== Sel1l (Protein sel-1 homolog 1) in Rattus norvegicus [Q80Z70] ==

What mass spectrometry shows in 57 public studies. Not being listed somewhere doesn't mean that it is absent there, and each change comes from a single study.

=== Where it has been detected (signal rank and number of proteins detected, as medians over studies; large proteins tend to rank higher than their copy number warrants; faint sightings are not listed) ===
- prostate | rank 410 of 3900 (1 study)
- R28 cells | rank 570 of 4200 (1 study)
- submandibular gland | rank 1100 of 4700 (1 study)
- INS-1E cells | rank 1300 of 6300 (2 studies, 1100 to 1500)
- spermatocytes | rank 1200 of 4300 (1 study)
- NR8383 cells | rank 1600 of 6000 (1 study)
- lateral septum | rank 1300 of 3800 (1 study)
- spermatids | rank 1500 of 4200 (1 study)
- cultured neuronal cells | rank 1800 of 6300 (1 study)
- cortical neurons | rank 1600 of 4700 (1 study)
- Sertoli cells | rank 1600 of 4400 (1 study)
- liver | rank 1400 of 3500 (10 studies, middle half 1200 to 1800)
- ovary | rank 1200 of 2400 (1 study)
- bone marrow mesenchymal stromal cells | rank 2200 of 7300 (1 study)
- neurointermediate lobe of pituitary | rank 2400 of 7400 (2 studies, 2100 to 2700)
- INS-1 cells | rank 2100 of 5000 (1 study)
- primary hepatocytes | rank 1400 of 2200 (1 study)
- spinal cord | rank 2400 of 5500 (2 studies, 2200 to 2600)
- INS-1 832/13 cells | rank 1800 of 3200 (1 study)
- medial amygdala | rank 2300 of 4500 (1 study)
- thymus | rank 2100 of 3800 (1 study)
- astrocytes | rank 2100 of 3700 (1 study)
- hippocampus | rank 2400 of 4800 (7 studies, 1900 to 3100)
- testis | rank 2000 of 3000 (4 studies, 1700 to 3000)
- brain | rank 2700 of 5500 (2 studies, 1900 to 3400)
- RCS cells | rank 2100 of 3400 (1 study)
- cardiomyocytes | rank 2700 of 5500 (1 study)
- frontal cortex | rank 3000 of 5800 (2 studies, 2800 to 3100)
- heart | rank 2900 of 5500 (2 studies, 2800 to 2900)
- glomerulus | rank 3100 of 6200 (1 study)
- atrial cardiomyocytes | rank 2800 of 4400 (1 study)
- right atrium | rank 3300 of 5700 (1 study)
- primitive heart tube | rank 3700 of 7100 (1 study)
- kidney tubules | rank 3500 of 5900 (1 study)
- heart primordium | rank 3800 of 7200 (1 study)
- right ventricle | rank 3300 of 5300 (1 study)
- left atrium | rank 3500 of 5600 (1 study)
- trigeminal ganglion | rank 3300 of 4800 (1 study)
- kidney | rank 4900 of 7600 (2 studies, 4600 to 5300)

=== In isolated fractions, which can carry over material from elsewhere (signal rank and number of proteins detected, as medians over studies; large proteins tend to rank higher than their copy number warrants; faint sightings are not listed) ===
- L6 myoblasts, membranes | rank 320 of 6200 (1 study)
- INS-1E cells, membranes | rank 670 of 9300 (1 study)
- liver, microsomes | rank 980 of 5400 (1 study)
- hippocampus, synaptoneurosomes | rank 1100 of 3800 (1 study)
- INS-1E cells, nucleus | rank 1700 of 9300 (1 study)

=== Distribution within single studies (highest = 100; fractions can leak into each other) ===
- fractions of INS-1E cells: membranes 100, whole 38, nucleus 35, cytoplasm 1

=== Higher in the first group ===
- pregnancy (day 18 of gestation) vs non-pregnant [liver of adult female Wistar rats]: 1.6x (n=7)

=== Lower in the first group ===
- 7-day myotubes vs undifferentiated myoblasts [membrane-enriched fraction of rat L6 myoblast cell line differentiated into myotubes]: 1.7x (n=3)
- ZSF1 obese HFpEF vs WKY control [liver of rats]: 1.7x (n=5)

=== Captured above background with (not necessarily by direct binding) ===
- UV crosslinking vs no UV, after pacSph labelling [streptavidin pull-downs of pacSph-labelled sphingolipid-protein complexes from Sgpl1-knockout rat Ins1E cells]: 6.2x (n=4, technical repeats)

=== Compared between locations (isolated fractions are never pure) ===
- cytoplasm vs total lysate [Rattus norvegicus INS-1E cells]: 43x lower (n=3)
- membrane fraction vs total lysate [Rattus norvegicus INS-1E cells]: 2.1x higher (n=3)
- testis vs liver, both fresh frozen [Rattus norvegicus]: 1.7x lower (n=4)